== LP16634p (Nepl6) in Drosophila melanogaster ==

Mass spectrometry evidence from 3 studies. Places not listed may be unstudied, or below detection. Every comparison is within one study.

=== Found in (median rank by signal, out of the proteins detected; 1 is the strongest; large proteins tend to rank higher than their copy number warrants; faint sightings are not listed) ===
- prepupa: no. 1700 of 6900 (1 study)

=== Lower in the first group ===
- fat body of third instar Drosophila melanogaster larvae | POLγ exonuclease-deficient mtDNA mutator vs tamas wild-type control | 2x (n=4)

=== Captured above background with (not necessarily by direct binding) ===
- biotinylated proteins pulled down from larval hemolymph of Drosophila melanogaster expressing a biotin ligase in the fat body | Golgi Mgat2-TurboID vs lacZ control without TurboID | quantified only in Golgi Mgat2-TurboID (n=3)
- biotinylated proteins pulled down from larval hemolymph of Drosophila melanogaster expressing a biotin ligase in the fat body | Golgi Mgat2-TurboID vs cytosolic V5-TurboID | 90x (n=3)
- biotinylated proteins pulled down from larval hemolymph of Drosophila melanogaster expressing a biotin ligase in the fat body | ER BirA*G3-ER vs lacZ control without TurboID | quantified only in ER BirA*G3 (n=3)